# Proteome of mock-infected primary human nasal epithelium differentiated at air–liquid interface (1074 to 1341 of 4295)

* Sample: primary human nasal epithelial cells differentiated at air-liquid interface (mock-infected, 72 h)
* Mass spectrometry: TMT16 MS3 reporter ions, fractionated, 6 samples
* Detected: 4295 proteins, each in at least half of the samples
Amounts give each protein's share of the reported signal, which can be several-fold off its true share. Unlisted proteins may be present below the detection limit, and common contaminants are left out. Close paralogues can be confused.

| Rank | Gene | Protein | Abundance (%) |
| --- | --- | --- | --- |
| 1074 | DDT/DDTL | D-dopachrome decarboxylase | 0.014 |
| 1075 | CTSS | Cathepsin S | 0.014 |
| 1076 | FBL | rRNA 2'-O-methyltransferase fibrillarin | 0.014 |
| 1077 | HAGH | Hydroxyacylglutathione hydrolase, mitochondrial | 0.014 |
| 1078 | TUBB | Tubulin beta chain | 0.014 |
| 1079 | STAT1 | Signal transducer and activator of transcription 1-alpha/beta | 0.014 |
| 1080 | NDUFC2/NDUFC2-KCTD14 | NADH dehydrogenase [ubiquinone] 1 subunit C2 | 0.014 |
| 1081 | ARHGAP1 | Rho GTPase-activating protein 1 | 0.014 |
| 1082 | GSTT1 | Glutathione S-transferase theta-1 | 0.014 |
| 1083 | DNAJC3 | DnaJ homolog subfamily C member 3 | 0.014 |
| 1084 | EML4 | Echinoderm microtubule-associated protein-like 4 | 0.014 |
| 1085 | HSPA6 | Heat shock 70 kDa protein 6 | 0.014 |
| 1086 | NDUFB7 | NADH dehydrogenase [ubiquinone] 1 beta subcomplex subunit 7 | 0.014 |
| 1087 | MAGED2 | Melanoma-associated antigen D2 | 0.014 |
| 1088 | AK8 | Adenylate kinase 8 | 0.014 |
| 1089 | TMC4 | Voltage-gated chloride channel TMC4 | 0.014 |
| 1090 | RPL22 | Large ribosomal subunit protein eL22 | 0.014 |
| 1091 | SHMT2 | Serine hydroxymethyltransferase, mitochondrial | 0.014 |
| 1092 | CGN | Cingulin | 0.014 |
| 1093 | SKP1 | S-phase kinase-associated protein 1 | 0.014 |
| 1094 | CAPZA2 | F-actin-capping protein subunit alpha-2 | 0.014 |
| 1095 | PSMB5 | Proteasome subunit beta type-5 | 0.014 |
| 1096 | PSMD5 | 26S proteasome non-ATPase regulatory subunit 5 | 0.014 |
| 1097 | DNAI2 | Dynein axonemal intermediate chain 2 | 0.014 |
| 1098 | SUGT1 | Protein SGT1 homolog | 0.014 |
| 1099 | PCMT1 | Protein-L-isoaspartate(D-aspartate) O-methyltransferase | 0.014 |
| 1100 | TMED10 | Transmembrane emp24 domain-containing protein 10 | 0.014 |
| 1101 | GET3 | ATPase GET3 | 0.014 |
| 1102 | SAP18 | Histone deacetylase complex subunit SAP18 | 0.014 |
| 1103 | NDUFA2 | NADH dehydrogenase [ubiquinone] 1 alpha subcomplex subunit 2 | 0.014 |
| 1104 | CPSF6 | Cleavage and polyadenylation specificity factor subunit 6 | 0.014 |
| 1105 | PRPF6 | Pre-mRNA-processing factor 6 | 0.013 |
| 1106 | FANK1 | Fibronectin type 3 and ankyrin repeat domains protein 1 | 0.013 |
| 1107 | FLOT1 | Flotillin-1 | 0.013 |
| 1108 | CD101 | Immunoglobulin superfamily member 2 | 0.013 |
| 1109 | SF1 | Splicing factor 1 | 0.013 |
| 1110 | FARP1 | FERM, ARHGEF and pleckstrin domain-containing protein 1 | 0.013 |
| 1111 | SEC11A | Signal peptidase complex catalytic subunit SEC11A | 0.013 |
| 1112 | RPA1 | Replication protein A 70 kDa DNA-binding subunit | 0.013 |
| 1113 | CPT1A | Carnitine O-palmitoyltransferase 1, liver isoform | 0.013 |
| 1114 | EFTUD2 | 116 kDa U5 small nuclear ribonucleoprotein component | 0.013 |
| 1115 | ACOT9 | Acyl-coenzyme A thioesterase 9, mitochondrial | 0.013 |
| 1116 | BUB3 | Mitotic checkpoint protein BUB3 | 0.013 |
| 1117 | RBM8A | RNA-binding protein 8A | 0.013 |
| 1118 | HSD17B12 | Very-long-chain 3-oxoacyl-CoA reductase | 0.013 |
| 1119 | GGH | Gamma-glutamyl hydrolase | 0.013 |
| 1120 | DNM1L | Dynamin-1-like protein | 0.013 |
| 1121 | EIF3H | Eukaryotic translation initiation factor 3 subunit H | 0.013 |
| 1122 | EPS8L1 | Epidermal growth factor receptor kinase substrate 8-like protein 1 | 0.013 |
| 1123 | PPIH | Peptidyl-prolyl cis-trans isomerase H | 0.013 |
| 1124 | TRAF3IP1 | TRAF3-interacting protein 1 | 0.013 |
| 1125 | PTMA | Prothymosin alpha | 0.013 |
| 1126 | AIMP1 | Aminoacyl tRNA synthase complex-interacting multifunctional protein 1 | 0.013 |
| 1127 | DGLUCY | D-glutamate cyclase, mitochondrial | 0.013 |
| 1128 | TCOF1 | Treacle protein | 0.013 |
| 1129 | PRKCD | Protein kinase C delta type | 0.013 |
| 1130 | SMARCC2 | SWI/SNF complex subunit SMARCC2 | 0.013 |
| 1131 | NAPA | Alpha-soluble NSF attachment protein | 0.013 |
| 1132 | FLOT2 | Flotillin-2 | 0.013 |
| 1133 | IDH3B | Isocitrate dehydrogenase [NAD] subunit beta, mitochondrial | 0.013 |
| 1134 | ARF6 | ADP-ribosylation factor 6 | 0.013 |
| 1135 | ATP5ME | ATP synthase F(0) complex subunit e, mitochondrial | 0.013 |
| 1136 | SLC6A14 | Sodium- and chloride-dependent neutral and basic amino acid transporter B(0+) | 0.013 |
| 1137 | LRRC47 | Leucine-rich repeat-containing protein 47 | 0.013 |
| 1138 | COX5A | Cytochrome c oxidase subunit 5A, mitochondrial | 0.013 |
| 1139 | GALE | UDP-glucose 4-epimerase | 0.013 |
| 1140 | PCBD1 | Pterin-4-alpha-carbinolamine dehydratase | 0.013 |
| 1141 | RSL1D1 | Ribosomal L1 domain-containing protein 1 | 0.013 |
| 1142 | DNAJC8 | DnaJ homolog subfamily C member 8 | 0.013 |
| 1143 | NOMO2/NOMO3 | BOS complex subunit NOMO2 | 0.013 |
| 1144 | SULT2B1 | Sulfotransferase 2B1 | 0.013 |
| 1145 | CAPRIN1 | Caprin-1 | 0.013 |
| 1146 | PLEKHS1 | Pleckstrin homology domain-containing family S member 1 | 0.013 |
| 1147 | DHRS7B | Dehydrogenase/reductase SDR family member 7B | 0.013 |
| 1148 | CFAP58 | Cilia- and flagella-associated protein 58 | 0.012 |
| 1149 | PAFAH1B1 | Platelet-activating factor acetylhydrolase IB subunit beta | 0.012 |
| 1150 | UBAP2L | Ubiquitin-associated protein 2-like | 0.012 |
| 1151 | HSDL2 | Hydroxysteroid dehydrogenase-like protein 2 | 0.012 |
| 1152 | SLC25A4 | ADP/ATP translocase 1 | 0.012 |
| 1153 | TXNDC5 | Thioredoxin domain-containing protein 5 | 0.012 |
| 1154 | FXR1 | RNA-binding protein FXR1 | 0.012 |
| 1155 | LSS | Lanosterol synthase | 0.012 |
| 1156 | SSH3 | Protein phosphatase Slingshot homolog 3 | 0.012 |
| 1157 | GRHPR | Glyoxylate reductase/hydroxypyruvate reductase | 0.012 |
| 1158 | TOR1AIP1 | Torsin-1A-interacting protein 1 | 0.012 |
| 1159 | SEC61A1/SEC61A2 | Protein transport protein Sec61 subunit alpha isoform 1 | 0.012 |
| 1160 | IFT88 | Intraflagellar transport protein 88 homolog | 0.012 |
| 1161 | PSMC4 | 26S proteasome regulatory subunit 6B | 0.012 |
| 1162 | NDUFS3 | NADH dehydrogenase [ubiquinone] iron-sulfur protein 3, mitochondrial | 0.012 |
| 1163 | AP3B1 | AP-3 complex subunit beta-1 | 0.012 |
| 1164 | RAB2A | Ras-related protein Rab-2A | 0.012 |
| 1165 | PMM2 | Phosphomannomutase 2 | 0.012 |
| 1166 | DKC1 | H/ACA ribonucleoprotein complex subunit DKC1 | 0.012 |
| 1167 | DCPS | m7GpppX diphosphatase | 0.012 |
| 1168 | ENO2 | Gamma-enolase | 0.012 |
| 1169 | GLG1 | Golgi apparatus protein 1 | 0.012 |
| 1170 | MICOS13 | MICOS complex subunit MIC13 | 0.012 |
| 1171 | GMDS | GDP-mannose 4,6 dehydratase | 0.012 |
| 1172 | IFT57 | Intraflagellar transport protein 57 homolog | 0.012 |
| 1173 | LYPLA1 | Acyl-protein thioesterase 1 | 0.012 |
| 1174 | COPS4 | COP9 signalosome complex subunit 4 | 0.012 |
| 1175 | TSTD1 | Thiosulfate:glutathione sulfurtransferase | 0.012 |
| 1176 | MTCH2 | Mitochondrial carrier homolog 2 | 0.012 |
| 1177 | PSMD8 | 26S proteasome non-ATPase regulatory subunit 8 | 0.012 |
| 1178 | GUSB | Beta-glucuronidase | 0.012 |
| 1179 | MISP | Mitotic interactor and substrate of PLK1 | 0.012 |
| 1180 | PPP6C | Serine/threonine-protein phosphatase 6 catalytic subunit | 0.012 |
| 1181 | TMEM209 | Transmembrane protein 209 | 0.012 |
| 1182 | BCAS1 | Breast carcinoma-amplified sequence 1 | 0.012 |
| 1183 | SNRPD3 | Small nuclear ribonucleoprotein Sm D3 | 0.012 |
| 1184 | RRAS2 | Ras-related protein R-Ras2 | 0.012 |
| 1185 | GM2A | Ganglioside GM2 activator | 0.012 |
| 1186 | CDK5RAP3 | CDK5 regulatory subunit-associated protein 3 | 0.012 |
| 1187 | IVD | Isovaleryl-CoA dehydrogenase, mitochondrial | 0.012 |
| 1188 | DAZAP1 | DAZ-associated protein 1 | 0.012 |
| 1189 | APOD | Apolipoprotein D | 0.012 |
| 1190 | FUS | RNA-binding protein FUS | 0.012 |
| 1191 | UQCR10 | Cytochrome b-c1 complex subunit 9 | 0.012 |
| 1192 | USP9X | Ubiquitin carboxyl-terminal hydrolase 9X | 0.012 |
| 1193 | TUBB2A/TUBB2B | Tubulin beta-2A chain | 0.012 |
| 1194 | DDAH2 | Putative hydrolase DDAH2 | 0.012 |
| 1195 | TJP3 | Tight junction protein ZO-3 | 0.012 |
| 1196 | PPID | Peptidyl-prolyl cis-trans isomerase D | 0.012 |
| 1197 | SRSF7 | Serine/arginine-rich splicing factor 7 | 0.012 |
| 1198 | OGDH | 2-oxoglutarate dehydrogenase complex component E1 | 0.012 |
| 1199 | EIF6 | Eukaryotic translation initiation factor 6 | 0.012 |
| 1200 | LYPD2 | Ly6/PLAUR domain-containing protein 2 | 0.012 |
| 1201 | ELOB | Elongin-B | 0.012 |
| 1202 | SPATA6 | Spermatogenesis-associated protein 6 | 0.012 |
| 1203 | GFUS | GDP-L-fucose synthase | 0.012 |
| 1204 | EIF3I | Eukaryotic translation initiation factor 3 subunit I | 0.012 |
| 1205 | CUL4A | Cullin-4A | 0.012 |
| 1206 | CFAP57 | Cilia- and flagella-associated protein 57 | 0.012 |
| 1207 | SCIN | Scinderin | 0.012 |
| 1208 | RPS26/RPS26P11 | Small ribosomal subunit protein eS26 | 0.012 |
| 1209 | GOLM1 | Golgi membrane protein 1 | 0.012 |
| 1210 | NDUFB5 | NADH dehydrogenase [ubiquinone] 1 beta subcomplex subunit 5, mitochondrial | 0.012 |
| 1211 | CAV1 | Caveolin-1 | 0.011 |
| 1212 | VAPB | Vesicle-associated membrane protein-associated protein B/C | 0.011 |
| 1213 | PRPS1 | Ribose-phosphate pyrophosphokinase 1 | 0.011 |
| 1214 | SH3GLB2 | Endophilin-B2 | 0.011 |
| 1215 | TXNRD2 | Thioredoxin reductase 2, mitochondrial | 0.011 |
| 1216 | DHCR7 | 7-dehydrocholesterol reductase | 0.011 |
| 1217 | EPCAM | Epithelial cell adhesion molecule | 0.011 |
| 1218 | MBNL1 | Muscleblind-like protein 1 | 0.011 |
| 1219 | DPCD | Protein DPCD | 0.011 |
| 1220 | RALA | Ras-related protein Ral-A | 0.011 |
| 1221 | TP53BP1 | TP53-binding protein 1 | 0.011 |
| 1222 | ADD1 | Alpha-adducin | 0.011 |
| 1223 | SF3B2 | Splicing factor 3B subunit 2 | 0.011 |
| 1224 | PRPS2 | Ribose-phosphate pyrophosphokinase 2 | 0.011 |
| 1225 | PACSIN3 | Protein kinase C and casein kinase substrate in neurons protein 3 | 0.011 |
| 1226 | FAM98B | Protein FAM98B | 0.011 |
| 1227 | PCM1 | Pericentriolar material 1 protein | 0.011 |
| 1228 | IFT80 | Intraflagellar transport protein 80 homolog | 0.011 |
| 1229 | ATP6V0D1 | V-type proton ATPase subunit d 1 | 0.011 |
| 1230 | U2AF1 | Splicing factor U2AF 35 kDa subunit | 0.011 |
| 1231 | SEPTIN11 | Septin-11 | 0.011 |
| 1232 | CRIP2 | Cysteine-rich protein 2 | 0.011 |
| 1233 | RBKS | Ribokinase | 0.011 |
| 1234 | ADRM1 | Proteasomal ubiquitin receptor ADRM1 | 0.011 |
| 1235 | FHAD1 | Forkhead-associated domain-containing protein 1 | 0.011 |
| 1236 | CYC1 | Cytochrome c1, heme protein, mitochondrial | 0.011 |
| 1237 | SEC61B | Protein transport protein Sec61 subunit beta | 0.011 |
| 1238 | YWHAQ | 14-3-3 protein theta | 0.011 |
| 1239 | MYH10 | Myosin-10 | 0.011 |
| 1240 | PTPN6 | Tyrosine-protein phosphatase non-receptor type 6 | 0.011 |
| 1241 | DSG2 | Desmoglein-2 | 0.011 |
| 1242 | OCIAD2 | OCIA domain-containing protein 2 | 0.011 |
| 1243 | GALM | Galactose mutarotase | 0.011 |
| 1244 | G3BP1 | Ras GTPase-activating protein-binding protein 1 | 0.011 |
| 1245 | ILVBL | 2-hydroxyacyl-CoA lyase 2 | 0.011 |
| 1246 | CDC37 | Hsp90 co-chaperone Cdc37 | 0.011 |
| 1247 | AQP5 | Aquaporin-5 | 0.011 |
| 1248 | LETM1 | Mitochondrial proton/calcium exchanger protein | 0.011 |
| 1249 | GLTP | Glycolipid transfer protein | 0.011 |
| 1250 | PACRG | Parkin coregulated gene protein | 0.011 |
| 1251 | CRYM | Ketimine reductase mu-crystallin | 0.011 |
| 1252 | ALDH16A1 | Aldehyde dehydrogenase family 16 member A1 | 0.011 |
| 1253 | GTF2I | General transcription factor II-I | 0.011 |
| 1254 | ARFIP1 | Arfaptin-1 | 0.011 |
| 1255 | CSNK2A1/CSNK2A3 | Casein kinase II subunit alpha | 0.011 |
| 1256 | DNPEP | Aspartyl aminopeptidase | 0.011 |
| 1257 | ACP1 | Low molecular weight phosphotyrosine protein phosphatase | 0.011 |
| 1258 | LYN | Tyrosine-protein kinase Lyn | 0.011 |
| 1259 | SLC16A3 | Monocarboxylate transporter 4 | 0.011 |
| 1260 | ACSL3 | Fatty acid CoA ligase Acsl3 | 0.011 |
| 1261 | BZW2 | eIF5-mimic protein 1 | 0.011 |
| 1262 | EIF3K | Eukaryotic translation initiation factor 3 subunit K | 0.011 |
| 1263 | SUMO2 | Small ubiquitin-related modifier 2 | 0.011 |
| 1264 | CTBP1 | C-terminal-binding protein 1 | 0.011 |
| 1265 | ETHE1 | Persulfide dioxygenase ETHE1, mitochondrial | 0.011 |
| 1266 | BAIAP2L1 | BAR/IMD domain-containing adapter protein 2-like 1 | 0.011 |
| 1267 | SERPINB2 | Plasminogen activator inhibitor 2 | 0.011 |
| 1268 | PSMD7 | 26S proteasome non-ATPase regulatory subunit 7 | 0.011 |
| 1269 | S100P | Protein S100-P | 0.011 |
| 1270 | NACA | Nascent polypeptide-associated complex subunit alpha | 0.011 |
| 1271 | ANP32B | Acidic leucine-rich nuclear phosphoprotein 32 family member B | 0.011 |
| 1272 | PPIL1 | Peptidyl-prolyl cis-trans isomerase-like 1 | 0.011 |
| 1273 | PRXL2A | Peroxiredoxin-like 2A | 0.011 |
| 1274 | HMGN3 | High mobility group nucleosome-binding domain-containing protein 3 | 0.011 |
| 1275 | RBM3 | RNA-binding protein 3 | 0.011 |
| 1276 | MBOAT7 | Membrane-bound acylglycerophosphatidylinositol O-acyltransferase MBOAT7 | 0.011 |
| 1277 | OAS2 | 2'-5'-oligoadenylate synthase 2 | 0.011 |
| 1278 | LXN | Latexin | 0.011 |
| 1279 | NDUFA10 | NADH dehydrogenase [ubiquinone] 1 alpha subcomplex subunit 10, mitochondrial | 0.011 |
| 1280 | PARP4 | Protein mono-ADP-ribosyltransferase PARP4 | 0.011 |
| 1281 | IPO7 | Importin-7 | 0.011 |
| 1282 | SERPINB13 | Serpin B13 | 0.011 |
| 1283 | SLC25A12 | Electrogenic aspartate/glutamate antiporter SLC25A12, mitochondrial | 0.011 |
| 1284 | UBA52 | Ubiquitin-ribosomal protein eL40 fusion protein | 0.011 |
| 1285 | FKBP5 | Peptidyl-prolyl cis-trans isomerase FKBP5 | 0.011 |
| 1286 | NDUFB10 | NADH dehydrogenase [ubiquinone] 1 beta subcomplex subunit 10 | 0.011 |
| 1287 | CARHSP1 | Calcium-regulated heat-stable protein 1 | 0.011 |
| 1288 | STUB1 | E3 ubiquitin-protein ligase CHIP | 0.011 |
| 1289 | RPS6KA5 | Ribosomal protein S6 kinase alpha-5 | 0.011 |
| 1290 | CDS1 | Phosphatidate cytidylyltransferase 1 | 0.01 |
| 1291 | WDR19 | WD repeat-containing protein 19 | 0.01 |
| 1292 | CNP | 2',3'-cyclic-nucleotide 3'-phosphodiesterase | 0.01 |
| 1293 | PLP2 | Proteolipid protein 2 | 0.01 |
| 1294 | ERLIN1 | Erlin-1 | 0.01 |
| 1295 | S100A13 | Protein S100-A13 | 0.01 |
| 1296 | AIMP2 | Aminoacyl tRNA synthase complex-interacting multifunctional protein 2 | 0.01 |
| 1297 | RANBP1 | Ran-specific GTPase-activating protein | 0.01 |
| 1298 | HACD3 | Very-long-chain (3R)-3-hydroxyacyl-CoA dehydratase 3 | 0.01 |
| 1299 | TNPO1 | Transportin-1 | 0.01 |
| 1300 | TOMM40 | Mitochondrial import receptor subunit TOM40 homolog | 0.01 |
| 1301 | PGM3 | Phosphoacetylglucosamine mutase | 0.01 |
| 1302 | PHF5A | PHD finger-like domain-containing protein 5A | 0.01 |
| 1303 | RPS27/RPS27L | Small ribosomal subunit protein eS27 | 0.01 |
| 1304 | RPL36 | Large ribosomal subunit protein eL36 | 0.01 |
| 1305 | ERGIC1 | Endoplasmic reticulum-Golgi intermediate compartment protein 1 | 0.01 |
| 1306 | GAPVD1 | GTPase-activating protein and VPS9 domain-containing protein 1 | 0.01 |
| 1307 | EHD4 | EH domain-containing protein 4 | 0.01 |
| 1308 | NME9 | Thioredoxin domain-containing protein 6 | 0.01 |
| 1309 | PRKAA1 | 5'-AMP-activated protein kinase catalytic subunit alpha-1 | 0.01 |
| 1310 | RBBP4 | Histone-binding protein RBBP4 | 0.01 |
| 1311 | LRRC45 | Leucine-rich repeat-containing protein 45 | 0.01 |
| 1312 | CUL3 | Cullin-3 | 0.01 |
| 1313 | NDUFS2 | NADH dehydrogenase [ubiquinone] iron-sulfur protein 2, mitochondrial | 0.01 |
| 1314 | KLC1 | Kinesin light chain 1 | 0.01 |
| 1315 | IMPA1 | Inositol monophosphatase 1 | 0.01 |
| 1316 | PPM1G | Protein phosphatase 1G | 0.01 |
| 1317 | ATP6V1A | V-type proton ATPase catalytic subunit A | 0.01 |
| 1318 | MAGOHB/MAGOH | Protein mago nashi homolog 2 | 0.01 |
| 1319 | TPM4 | Tropomyosin alpha-4 chain | 0.01 |
| 1320 | MNS1 | Meiosis-specific nuclear structural protein 1 | 0.01 |
| 1321 | SERPINF1 | Pigment epithelium-derived factor | 0.01 |
| 1322 | PKP2 | Plakophilin-2 | 0.01 |
| 1323 | CPNE1 | Copine-1 | 0.01 |
| 1324 | DHCR24 | Delta(24)-sterol reductase | 0.01 |
| 1325 | CPPED1 | Serine/threonine-protein phosphatase CPPED1 | 0.0099 |
| 1326 | LRRC46 | Leucine-rich repeat-containing protein 46 | 0.0099 |
| 1327 | RAD50 | DNA repair protein RAD50 | 0.0099 |
| 1328 | HDGFL3 | Hepatoma-derived growth factor-related protein 3 | 0.0099 |
| 1329 | OSBP | Oxysterol-binding protein 1 | 0.0099 |
| 1330 | ABCE1 | ATP-binding cassette sub-family E member 1 | 0.0099 |
| 1331 | ITGB4 | Integrin beta-4 | 0.0099 |
| 1332 | TOMM34 | Mitochondrial import receptor subunit TOM34 | 0.0099 |
| 1333 | RCC1 | Regulator of chromosome condensation | 0.0099 |
| 1334 | PPT1 | Palmitoyl-protein thioesterase 1 | 0.0098 |
| 1335 | HUWE1 | E3 ubiquitin-protein ligase HUWE1 | 0.0098 |
| 1336 | SYPL1 | Synaptophysin-like protein 1 | 0.0098 |
| 1337 | MTDH | Protein LYRIC | 0.0098 |
| 1338 | SNRPG/SNRPGP15 | Small nuclear ribonucleoprotein G | 0.0098 |
| 1339 | CXCL1 | Growth-regulated alpha protein | 0.0098 |
| 1340 | PRKAR1A | cAMP-dependent protein kinase type I-alpha regulatory subunit | 0.0098 |
| 1341 | DNAAF5 | Dynein axonemal assembly factor 5 | 0.0097 |